## phf-10 – PHd Finger family in Caenorhabditis elegans [Q2A950]

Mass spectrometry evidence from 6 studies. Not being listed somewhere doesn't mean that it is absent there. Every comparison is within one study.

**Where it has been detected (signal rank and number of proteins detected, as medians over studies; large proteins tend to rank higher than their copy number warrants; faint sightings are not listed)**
whole organism; rank 1500 of 5100 (3 studies, 420 to 2400)
whole animal; rank 3900 of 6000 (1 study)

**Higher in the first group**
whole Caenorhabditis elegans worms | ufd-3 mutant vs wild type | 2.1× (n=3)
whole adult Caenorhabditis elegans worms fed E. coli HT115 | adult day 12 vs adult day 2, both control RNAi | 2.9× (n=5)
whole 4-day-old adult Caenorhabditis elegans EG1285 unc-47p::GFP GABAergic reporter worms | 200 µg/mL silica nanoparticles vs water mock control | 1.7× (n=6)

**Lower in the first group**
whole adult Caenorhabditis elegans worms fed E. coli HT115 | tif-1A RNAi vs control RNAi at adult day 12 | 3.1× (n=5)